Compounds identified in human feces by untargeted LC-MS/MS

Stool samples donated to the American Gut Project, a citizen-science survey of the human gut, were extracted with ethanol and profiled by reversed-phase liquid chromatography with tandem mass spectrometry in positive ion mode. The subset includes donors reporting either high or low consumption of plant foods, pooled here. Compounds were named by matching fragment spectra against reference libraries, so the list covers only a small share of what stool contains.

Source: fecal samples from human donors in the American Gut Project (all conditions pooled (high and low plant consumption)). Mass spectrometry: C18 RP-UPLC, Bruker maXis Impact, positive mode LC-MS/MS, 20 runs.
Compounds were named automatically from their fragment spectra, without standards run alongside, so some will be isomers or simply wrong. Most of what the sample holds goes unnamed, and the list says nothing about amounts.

12-Ketolithocholic acid: identified in 6 of 20 runs; Piperine: identified in 4 of 20 runs; Tryptophan: identified in 3 of 20 runs; Tetrahydroharman-3-carboxylic acid: identified in 2 of 20 runs.

12-Ketolithocholic acid is a secondary bile acid made when gut bacteria modify host bile acids, so it is expected in stool. Piperine, the pungent alkaloid of black pepper, and tetrahydroharman-3-carboxylic acid, a beta-carboline found in many processed and fermented foods, most likely come from the diet.